## Proteome of BRAF inhibitor-resistant human 451Lu melanoma cells across ERK1, ERK2 and JUNB knockouts and drug withdrawal [1-329 of 3956]

451Lu is a human melanoma cell line carrying an activating BRAF mutation; these cells had acquired resistance to a BRAF inhibitor and come to depend on it. ERK1, ERK2 or the transcription factor JUNB were knocked out with CRISPR–Cas9, and cells were profiled while on the drug and after its withdrawal. Whole-cell lysates from all lines and conditions are pooled here to give an overall picture of protein content.

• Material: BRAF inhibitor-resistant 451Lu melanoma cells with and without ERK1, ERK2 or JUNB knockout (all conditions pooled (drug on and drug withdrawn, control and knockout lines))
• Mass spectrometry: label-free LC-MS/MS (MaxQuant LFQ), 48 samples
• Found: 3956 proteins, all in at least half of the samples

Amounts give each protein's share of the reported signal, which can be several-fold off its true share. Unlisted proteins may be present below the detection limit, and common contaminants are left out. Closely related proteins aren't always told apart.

1. Vimentin (VIM): 4.1%
2. Actin, cytoplasmic 2 (ACTG1): 2.1%
3. 60 kDa heat shock protein, mitochondrial (HSPD1): 1.5%
4. Elongation factor 1-alpha 1 (EEF1A1/EEF1A1P5): 1.4%
5. Heat shock cognate 71 kDa protein (HSPA8): 1.3%
6. Heat shock protein HSP 90-beta (HSP90AB1): 1.3%
7. Pyruvate kinase PKM (PKM): 1.2%
8. Prelamin-A/C (LMNA): 1.1%
9. Glyceraldehyde-3-phosphate dehydrogenase (GAPDH): 0.97%
10. Alpha-enolase (ENO1): 0.96%
11. Triosephosphate isomerase (TPI1): 0.88%
12. Tubulin alpha-1B chain (TUBA1B): 0.71%
13. Histone H2B type 1-L (H2BC13/H2BC14/H2BC15/…): 0.68%
14. Nucleophosmin (NPM1): 0.67%
15. Myosin-9 (MYH9): 0.63%
16. Nucleolin (NCL): 0.62%
17. Protein disulfide-isomerase (P4HB): 0.61%
18. Filamin-A (FLNA): 0.6%
19. Calumenin (CALU): 0.58%
20. Fructose-bisphosphate aldolase A (ALDOA): 0.55%
21. Histone H2A type 1-J (H2AC14/H2AC12/H2AJ/…): 0.54%
22. Stress-70 protein, mitochondrial (HSPA9): 0.52%
23. Heterogeneous nuclear ribonucleoproteins A2/B1 (HNRNPA2B1): 0.49%
24. DNA-dependent protein kinase catalytic subunit (PRKDC): 0.48%
25. Endoplasmic reticulum chaperone BiP (HSPA5): 0.44%
26. Protein disulfide-isomerase A3 (PDIA3): 0.43%
27. Alpha-actinin-4 (ACTN4): 0.43%
28. Tubulin beta-4B chain (TUBB4B): 0.43%
29. Peptidyl-prolyl cis-trans isomerase A (PPIA): 0.41%
30. 14-3-3 protein zeta/delta (YWHAZ): 0.41%
31. Protein disulfide-isomerase A4 (PDIA4): 0.41%
32. Calreticulin (CALR): 0.41%
33. Malate dehydrogenase, mitochondrial (MDH2): 0.41%
34. Nuclear mitotic apparatus protein 1 (NUMA1): 0.4%
35. Heterogeneous nuclear ribonucleoprotein K (HNRNPK): 0.4%
36. Endoplasmin (HSP90B1): 0.4%
37. ATP synthase F(1) complex subunit beta, mitochondrial (ATP5F1B): 0.39%
38. Staphylococcal nuclease domain-containing protein 1 (SND1): 0.37%
39. Heterogeneous nuclear ribonucleoprotein U (HNRNPU): 0.37%
40. Splicing factor, proline- and glutamine-rich (SFPQ): 0.35%
41. Neuroblast differentiation-associated protein AHNAK (AHNAK): 0.35%
42. Exportin-2 (CSE1L): 0.34%
43. Heat shock protein HSP 90-alpha (HSP90AA1): 0.34%
44. Histone H4 (H4C1): 0.34%
45. Protein disulfide-isomerase A6 (PDIA6): 0.32%
46. Eukaryotic initiation factor 4A-I (EIF4A1): 0.32%
47. Nucleoside diphosphate kinase B (NME2): 0.32%
48. Peroxiredoxin-1 (PRDX1): 0.31%
49. Poly [ADP-ribose] polymerase 1 (PARP1): 0.31%
50. Heterogeneous nuclear ribonucleoprotein A1 (HNRNPA1/HNRNPA1L2): 0.31%
51. ATP synthase F(1) complex subunit alpha, mitochondrial (ATP5F1A): 0.31%
52. Galectin-1 (LGALS1): 0.3%
53. Heterogeneous nuclear ribonucleoprotein A3 (HNRNPA3): 0.3%
54. Tubulin beta chain (TUBB): 0.3%
55. Leucine-rich PPR motif-containing protein, mitochondrial (LRPPRC): 0.28%
56. Elongation factor 2 (EEF2): 0.28%
57. 14-3-3 protein epsilon (YWHAE): 0.28%
58. Calnexin (CANX): 0.28%
59. Clathrin heavy chain 1 (CLTC): 0.27%
60. X-ray repair cross-complementing protein 5 (XRCC5): 0.27%
61. Cofilin-1 (CFL1): 0.26%
62. 14-3-3 protein beta/alpha (YWHAB): 0.26%
63. Aconitate hydratase, mitochondrial (ACO2): 0.26%
64. Heat shock 70 kDa protein 4 (HSPA4): 0.26%
65. Large ribosomal subunit protein P2 (RPLP2): 0.26%
66. Profilin-1 (PFN1): 0.26%
67. 10 kDa heat shock protein, mitochondrial (HSPE1): 0.25%
68. Elongation factor Tu, mitochondrial (TUFM): 0.24%
69. Alpha-actinin-1 (ACTN1): 0.24%
70. Neutral alpha-glucosidase AB (GANAB): 0.23%
71. X-ray repair cross-complementing protein 6 (XRCC6): 0.22%
72. Cytoplasmic dynein 1 heavy chain 1 (DYNC1H1): 0.22%
73. Myosin-10 (MYH10): 0.21%
74. Trifunctional enzyme subunit alpha, mitochondrial (HADHA): 0.21%
75. Peptidyl-prolyl cis-trans isomerase B (PPIB): 0.21%
76. Mothers against decapentaplegic homolog 2 (SMAD2): 0.21%
77. Y-box-binding protein 1 (YBX1): 0.2%
78. Sodium/potassium-transporting ATPase subunit alpha-1 (ATP1A1): 0.2%
79. Phosphoglycerate kinase 1 (PGK1): 0.2%
80. Glycerol-3-phosphate dehydrogenase, mitochondrial (GPD2): 0.2%
81. Ras GTPase-activating-like protein IQGAP1 (IQGAP1): 0.19%
82. D-3-phosphoglycerate dehydrogenase (PHGDH): 0.19%
83. Ribosome-binding protein 1 (RRBP1): 0.18%
84. Transcription intermediary factor 1-beta (TRIM28): 0.18%
85. Macrophage-capping protein (CAPG): 0.18%
86. Fatty acid synthase (FASN): 0.17%
87. Spectrin beta chain, non-erythrocytic 1 (SPTBN1): 0.17%
88. Annexin A2 (ANXA2/ANXA2P2): 0.17%
89. Probable ATP-dependent RNA helicase DDX5 (DDX5): 0.17%
90. Histone H3.1 (H3C1/H3-4/H3-5): 0.17%
91. Prothymosin alpha (PTMA): 0.17%
92. Non-selective voltage-gated ion channel VDAC1 (VDAC1): 0.16%
93. Heterogeneous nuclear ribonucleoproteins C1/C2 (HNRNPC): 0.16%
94. Complement component 1 Q subcomponent-binding protein, mitochondrial (C1QBP): 0.16%
95. Neurosecretory protein VGF (VGF): 0.16%
96. Tropomyosin alpha-4 chain (TPM4): 0.16%
97. Annexin A5 (ANXA5): 0.16%
98. Heat shock protein beta-1 (HSPB1): 0.16%
99. Transcriptional regulator ATRX (ATRX): 0.16%
100. Heterogeneous nuclear ribonucleoprotein D0 (HNRNPD): 0.16%
101. Thioredoxin-dependent peroxide reductase, mitochondrial (PRDX3): 0.15%
102. Lamin-B1 (LMNB1): 0.15%
103. Src substrate cortactin (CTTN): 0.15%
104. Large ribosomal subunit protein eL22 (RPL22): 0.15%
105. Adipocyte plasma membrane-associated protein (APMAP): 0.15%
106. Chromobox protein homolog 3 (CBX3): 0.15%
107. Small ribosomal subunit protein uS3 (RPS3): 0.15%
108. 14-3-3 protein theta (YWHAQ): 0.15%
109. Interleukin enhancer-binding factor 3 (ILF3): 0.15%
110. ATP-dependent RNA helicase A (DHX9): 0.15%
111. Ras-related protein Rab-7a (RAB7A): 0.15%
112. Heterogeneous nuclear ribonucleoprotein H (HNRNPH1): 0.15%
113. Dolichyl-diphosphooligosaccharide--protein glycosyltransferase subunit 1 (RPN1): 0.15%
114. Far upstream element-binding protein 2 (KHSRP): 0.15%
115. Spectrin alpha chain, non-erythrocytic 1 (SPTAN1): 0.14%
116. Elongation factor 1-delta (EEF1D): 0.14%
117. GTP-binding nuclear protein Ran (RAN): 0.14%
118. Histone H1.4 (H1-4): 0.14%
119. Moesin (MSN): 0.14%
120. Histone H1.5 (H1-5): 0.14%
121. Small ribosomal subunit protein eS7 (RPS7): 0.14%
122. Large ribosomal subunit protein eL6 (RPL6): 0.14%
123. Ubiquitin-ribosomal protein eS31 fusion protein (RPS27A/UBA52/UBB/…): 0.14%
124. Prohibitin 1 (PHB1): 0.14%
125. SERPINE1 mRNA-binding protein 1 (SERBP1): 0.14%
126. Glucosidase 2 subunit beta (PRKCSH): 0.14%
127. Transitional endoplasmic reticulum ATPase (VCP): 0.14%
128. Galectin-3 (LGALS3): 0.14%
129. Eukaryotic translation initiation factor 5A-1 (EIF5A/EIF5AL1): 0.14%
130. Splicing factor 3B subunit 1 (SF3B1): 0.14%
131. Heat shock 70 kDa protein 1B (HSPA1B/HSPA1A): 0.13%
132. Heterogeneous nuclear ribonucleoprotein M (HNRNPM): 0.13%
133. Plectin (PLEC): 0.13%
134. 1-acyl-sn-glycerol-3-phosphate acyltransferase epsilon (AGPAT5): 0.13%
135. Dolichyl-diphosphooligosaccharide--protein glycosyltransferase subunit 2 (RPN2): 0.13%
136. Calmodulin (CALM1): 0.13%
137. L-lactate dehydrogenase B chain (LDHB): 0.13%
138. Small ribosomal subunit protein uS2 (RPSA): 0.13%
139. DNA topoisomerase 1 (TOP1): 0.13%
140. Small ribosomal subunit protein eS1 (RPS3A): 0.13%
141. Adenosylhomocysteinase (AHCY): 0.13%
142. U5 small nuclear ribonucleoprotein 200 kDa helicase (SNRNP200): 0.12%
143. Large ribosomal subunit protein uL10 (RPLP0/RPLP0P6): 0.12%
144. Leucine-rich repeat-containing protein 59 (LRRC59): 0.12%
145. Ran-specific GTPase-activating protein (RANBP1): 0.12%
146. Caldesmon (CALD1): 0.12%
147. Pre-mRNA-processing-splicing factor 8 (PRPF8): 0.12%
148. General transcription factor II-I (GTF2I): 0.12%
149. Succinate--CoA ligase [GDP-forming] subunit beta, mitochondrial (SUCLG2): 0.12%
150. Chromodomain-helicase-DNA-binding protein 4 (CHD4): 0.12%
151. 14-3-3 protein gamma (YWHAG): 0.12%
152. Ras-related protein Rab-1A (RAB1A): 0.12%
153. Glutathione S-transferase omega-1 (GSTO1): 0.12%
154. Chondroitin sulfate proteoglycan 4 (CSPG4): 0.11%
155. Hsc70-interacting protein (ST13/ST13P5): 0.11%
156. Small ribosomal subunit protein RACK1 (RACK1): 0.11%
157. Heterogeneous nuclear ribonucleoprotein Q (SYNCRIP): 0.11%
158. Vigilin (HDLBP): 0.11%
159. Dihydrolipoyl dehydrogenase, mitochondrial (DLD): 0.11%
160. Proliferating cell nuclear antigen (PCNA): 0.11%
161. Importin subunit beta-1 (KPNB1): 0.11%
162. L-lactate dehydrogenase A chain (LDHA): 0.11%
163. Reticulocalbin-1 (RCN1): 0.11%
164. Heat shock protein 75 kDa, mitochondrial (TRAP1): 0.11%
165. Hypoxia up-regulated protein 1 (HYOU1): 0.11%
166. Nucleoprotein TPR (TPR): 0.11%
167. Heterogeneous nuclear ribonucleoprotein L (HNRNPL): 0.11%
168. Spliceosome RNA helicase DDX39B (DDX39B): 0.1%
169. Septin-9 (SEPTIN9): 0.1%
170. Adenylyl cyclase-associated protein 1 (CAP1): 0.1%
171. T-complex protein 1 subunit delta (CCT4): 0.1%
172. Large ribosomal subunit protein uL3 (RPL3): 0.1%
173. Reticulon-4 (RTN4): 0.1%
174. Scaffold attachment factor B2 (SAFB2): 0.1%
175. Lupus La protein (SSB): 0.1%
176. DNA replication licensing factor MCM6 (MCM6): 0.099%
177. Prohibitin-2 (PHB2): 0.099%
178. DNA replication licensing factor MCM3 (MCM3): 0.096%
179. T-complex protein 1 subunit alpha (TCP1): 0.096%
180. Matrin-3 (MATR3): 0.096%
181. T-complex protein 1 subunit theta (CCT8): 0.096%
182. Cytochrome b-c1 complex subunit 1, mitochondrial (UQCRC1): 0.095%
183. 2,4-dienoyl-CoA reductase [(3E)-enoyl-CoA-producing], mitochondrial (DECR1): 0.095%
184. Poly(rC)-binding protein 1 (PCBP1): 0.095%
185. Heterogeneous nuclear ribonucleoprotein R (HNRNPR): 0.095%
186. Phosphoglycerate mutase 1 (PGAM1): 0.095%
187. Small ribosomal subunit protein eS4, X isoform (RPS4X): 0.094%
188. Gamma-interferon-inducible protein 16 (IFI16): 0.094%
189. Histone-binding protein RBBP4 (RBBP4): 0.093%
190. Probable ATP-dependent RNA helicase DDX17 (DDX17): 0.093%
191. Glycogen phosphorylase, brain form (PYGB): 0.092%
192. Nucleolar protein 56 (NOP56): 0.092%
193. Non-POU domain-containing octamer-binding protein (NONO): 0.091%
194. Protein SET (SET/SETSIP): 0.09%
195. Proliferation-associated protein 2G4 (PA2G4): 0.09%
196. Large ribosomal subunit protein uL11 (RPL12): 0.09%
197. Rab GDP dissociation inhibitor beta (GDI2): 0.09%
198. Catechol O-methyltransferase (COMT): 0.09%
199. Interleukin enhancer-binding factor 2 (ILF2): 0.089%
200. Actin, alpha cardiac muscle 1 (ACTC1/ACTG2/ACTA1/…): 0.087%
201. Ras-related protein Rab-2A (RAB2A): 0.086%
202. NADH-cytochrome b5 reductase 3 (CYB5R3): 0.086%
203. Large ribosomal subunit protein P1 (RPLP1): 0.085%
204. ADP-ribosylation factor 1 (ARF1/ARF3): 0.085%
205. RNA-binding protein 25 (RBM25): 0.085%
206. Transferrin receptor protein 1 (TFRC): 0.085%
207. Parkinson disease protein 7 (PARK7): 0.085%
208. Large ribosomal subunit protein uL18 (RPL5): 0.085%
209. B-cell receptor-associated protein 31 (BCAP31): 0.085%
210. ADP-ribosylation factor-like protein 1 (ARL1): 0.085%
211. RNA-splicing ligase RtcB homolog (RTCB): 0.085%
212. T-complex protein 1 subunit beta (CCT2): 0.085%
213. Nucleosome assembly protein 1-like 1 (NAP1L1): 0.084%
214. Bifunctional glutamate/proline--tRNA ligase (EPRS1): 0.084%
215. Acetyl-CoA acetyltransferase, mitochondrial (ACAT1): 0.083%
216. Ubiquitin-conjugating enzyme E2 L3 (UBE2L3): 0.083%
217. Fatty acid-binding protein 5 (FABP5): 0.083%
218. Peptidyl-prolyl cis-trans isomerase FKBP4 (FKBP4): 0.083%
219. Nucleolar RNA helicase 2 (DDX21): 0.083%
220. DNA replication licensing factor MCM4 (MCM4): 0.082%
221. rRNA 2'-O-methyltransferase fibrillarin (FBL): 0.082%
222. Splicing factor 3B subunit 2 (SF3B2): 0.082%
223. Kinectin (KTN1): 0.081%
224. Protein LYRIC (MTDH): 0.081%
225. Histone H1.0 (H1-0): 0.08%
226. Chloride intracellular channel protein 1 (CLIC1): 0.08%
227. Proliferation marker protein Ki-67 (MKI67): 0.08%
228. Elongation factor 1-gamma (EEF1G): 0.079%
229. Glutamate dehydrogenase 1, mitochondrial (GLUD1): 0.079%
230. Synaptic vesicle membrane protein VAT-1 homolog (VAT1): 0.079%
231. Splicing factor 3A subunit 1 (SF3A1): 0.079%
232. Lon protease homolog, mitochondrial (LONP1): 0.079%
233. Sarcoplasmic/endoplasmic reticulum calcium ATPase 2 (ATP2A2): 0.079%
234. MICOS complex subunit MIC60 (IMMT): 0.078%
235. Isocitrate dehydrogenase [NADP] cytoplasmic (IDH1): 0.078%
236. Small ribosomal subunit protein eS17 (RPS17): 0.078%
237. Trifunctional enzyme subunit beta, mitochondrial (HADHB): 0.078%
238. Large ribosomal subunit protein uL1 (RPL10A): 0.077%
239. Fumarate hydratase, mitochondrial (FH): 0.077%
240. Peroxiredoxin-6 (PRDX6): 0.077%
241. Large ribosomal subunit protein mL62 (MRPL58): 0.076%
242. Small ribosomal subunit protein eS8 (RPS8): 0.076%
243. Serpin H1 (SERPINH1): 0.076%
244. Large ribosomal subunit protein uL30 (RPL7): 0.075%
245. Nucleolar protein 58 (NOP58): 0.075%
246. 14-3-3 protein eta (YWHAH): 0.075%
247. Tyrosine-protein phosphatase non-receptor type 1 (PTPN1): 0.075%
248. Elongation factor 1-beta (EEF1B2): 0.075%
249. Citrate synthase, mitochondrial (CS): 0.074%
250. Non-selective voltage-gated ion channel VDAC2 (VDAC2): 0.073%
251. Rho GDP-dissociation inhibitor 1 (ARHGDIA): 0.073%
252. Fatty acid CoA ligase Acsl3 (ACSL3): 0.073%
253. THO complex subunit 4 (ALYREF): 0.073%
254. DNA replication licensing factor MCM2 (MCM2): 0.073%
255. 116 kDa U5 small nuclear ribonucleoprotein component (EFTUD2): 0.072%
256. FACT complex subunit SPT16 (SUPT16H): 0.072%
257. Stress-induced-phosphoprotein 1 (STIP1): 0.071%
258. Cathepsin D (CTSD): 0.071%
259. Eukaryotic initiation factor 4A-III (EIF4A3): 0.071%
260. Large ribosomal subunit protein uL16 (RPL10): 0.07%
261. Eukaryotic translation initiation factor 4 gamma 1 (EIF4G1): 0.07%
262. Aspartyl/asparaginyl beta-hydroxylase (ASPH): 0.07%
263. Bifunctional purine biosynthesis protein ATIC (ATIC): 0.07%
264. T-complex protein 1 subunit gamma (CCT3): 0.069%
265. Eukaryotic translation initiation factor 3 subunit A (EIF3A): 0.069%
266. Alpha-aminoadipic semialdehyde dehydrogenase (ALDH7A1): 0.069%
267. Lamin-B2 (LMNB2): 0.069%
268. Eukaryotic translation initiation factor 5B (EIF5B): 0.069%
269. Dynamin-like GTPase OPA1, mitochondrial (OPA1): 0.068%
270. Tropomyosin alpha-3 chain (TPM3): 0.068%
271. T-complex protein 1 subunit zeta (CCT6A): 0.068%
272. Tubulin beta-8 chain (TUBB8): 0.068%
273. Eukaryotic translation initiation factor 3 subunit C (EIF3C/EIF3CL): 0.068%
274. Multifunctional procollagen lysine hydroxylase and glycosyltransferase LH3 (PLOD3): 0.068%
275. Eukaryotic translation initiation factor 2 subunit 3 (EIF2S3/EIF2S3B): 0.068%
276. Gelsolin (GSN): 0.068%
277. Electrogenic aspartate/glutamate antiporter SLC25A13, mitochondrial (SLC25A13): 0.067%
278. Cytoskeleton-associated protein 4 (CKAP4): 0.067%
279. Protein kinase C and casein kinase substrate in neurons protein 2 (PACSIN2): 0.067%
280. Microtubule-associated protein RP/EB family member 1 (MAPRE1): 0.066%
281. Amino acid transporter heavy chain SLC3A2 (SLC3A2): 0.066%
282. Reticulocalbin-2 (RCN2): 0.066%
283. Large ribosomal subunit protein uL5 (RPL11): 0.066%
284. Lamina-associated polypeptide 2, isoform alpha (TMPO): 0.066%
285. ERO1-like protein alpha (ERO1A): 0.066%
286. DNA replication licensing factor MCM7 (MCM7): 0.065%
287. Splicing factor U2AF 65 kDa subunit (U2AF2): 0.065%
288. Large ribosomal subunit protein bL12m (MRPL12): 0.065%
289. Heterogeneous nuclear ribonucleoprotein U-like protein 2 (HNRNPUL2): 0.065%
290. UDP-glucose 6-dehydrogenase (UGDH): 0.065%
291. Myosin light polypeptide 6 (MYL6): 0.064%
292. Splicing factor 3B subunit 3 (SF3B3): 0.064%
293. 26S proteasome non-ATPase regulatory subunit 2 (PSMD2): 0.064%
294. Chloride intracellular channel protein 4 (CLIC4): 0.064%
295. Ras-related protein Rab-6A (RAB6A): 0.064%
296. Trifunctional purine biosynthetic protein adenosine-3 (GART): 0.064%
297. Annexin A6 (ANXA6): 0.064%
298. Nuclear migration protein nudC (NUDC): 0.064%
299. Serine/arginine repetitive matrix protein 2 (SRRM2): 0.064%
300. Fructose-bisphosphate aldolase C (ALDOC): 0.063%
301. Polypyrimidine tract-binding protein 1 (PTBP1): 0.063%
302. Polyadenylate-binding protein 1 (PABPC1/PABPC3): 0.063%
303. T-complex protein 1 subunit epsilon (CCT5): 0.063%
304. DnaJ homolog subfamily B member 11 (DNAJB11): 0.063%
305. Cytochrome b-c1 complex subunit 2, mitochondrial (UQCRC2): 0.063%
306. ADP/ATP translocase 2 (SLC25A5): 0.062%
307. Serine/threonine-protein phosphatase 2A 65 kDa regulatory subunit A alpha isoform (PPP2R1A): 0.062%
308. Thyroid hormone receptor-associated protein 3 (THRAP3): 0.062%
309. Cystatin-B (CSTB): 0.062%
310. Ornithine aminotransferase, mitochondrial (OAT): 0.06%
311. Thioredoxin domain-containing protein 5 (TXNDC5): 0.06%
312. Small ubiquitin-related modifier 2 (SUMO2): 0.06%
313. Talin-1 (TLN1): 0.06%
314. Protein ERGIC-53 (LMAN1): 0.06%
315. Protein arginine N-methyltransferase 1 (PRMT1): 0.059%
316. Coronin-1C (CORO1C): 0.059%
317. Septin-2 (SEPTIN2): 0.059%
318. Serine/arginine-rich splicing factor 6 (SRSF6): 0.058%
319. Rootletin (CROCC): 0.058%
320. Ras-related protein Rab-11B (RAB11B): 0.058%
321. Serine-threonine kinase receptor-associated protein (STRAP): 0.058%
322. RuvB-like 2 (RUVBL2): 0.058%
323. Glutaminase kidney isoform, mitochondrial (GLS): 0.058%
324. Zinc finger CCCH domain-containing protein 18 (ZC3H18): 0.057%
325. Eukaryotic translation initiation factor 2 subunit 2 (EIF2S2): 0.057%
326. F-actin-capping protein subunit alpha-1 (CAPZA1): 0.057%
327. C-1-tetrahydrofolate synthase, cytoplasmic (MTHFD1): 0.057%
328. RuvB-like 1 (RUVBL1): 0.057%
329. Eukaryotic translation initiation factor 2 subunit 1 (EIF2S1): 0.057%

Vimentin sits at the top, ahead of cytoplasmic actin, in keeping with the mesenchymal-like state that melanoma cells often adopt. Below it are the usual abundant housekeeping proteins: glycolytic enzymes, chaperones such as HSP90, HSC70 and HSP60, ER folding proteins and hnRNPs. Values are each protein's share of total measured intensity, not absolute amounts. Because every condition is pooled, the list reflects an average across knockout lines and drug states rather than any single condition.